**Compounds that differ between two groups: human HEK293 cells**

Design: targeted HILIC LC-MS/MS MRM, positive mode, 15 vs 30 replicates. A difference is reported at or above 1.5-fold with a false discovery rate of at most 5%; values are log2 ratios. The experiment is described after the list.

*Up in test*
molecule	log2_fold_change
Glucosylsphingosine	+4.9
GlcCer 18:2;O2/22:0	+1.7
GlcCer 18:2;O2/20:0	+1.7
GlcCer 18:2;O2/18:0	+1.5
GlcCer 18:1;O2/22:1	+1.5
GlcCer 18:1;O2/20:0	+1.2
GlcCer 18:1;O2/24:1	+1.0
GlcCer 18:1;O2/18:0	+0.7
GlcCer 18:1;O2/22:0	+0.7
HexCer 18:1;O2/16:0	+0.7
GlcCer 18:1;O2/24:0	+0.6
GalCer 18:1;O2/22:1	+0.6

The comparison: GBA1 knockout vs wild type. HEK293 cells in which GBA1 was knocked out were compared with wild-type cells using a targeted HILIC LC-MS/MS panel of hexosylceramides and hexosylsphingosines. GBA1 encodes glucocerebrosidase (GCase), the lysosomal enzyme that hydrolyses glucosylceramide and glucosylsphingosine, so losing it is expected to raise these substrates.

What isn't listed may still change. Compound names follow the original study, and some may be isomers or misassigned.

Glucosylsphingosine, the deacylated form of glucosylceramide, shows by far the largest rise, and most glucosylceramide species increase too. This is the pattern expected when GCase activity is absent. HexCer 18:1;O2/16:0 was not resolved into its glucose and galactose forms.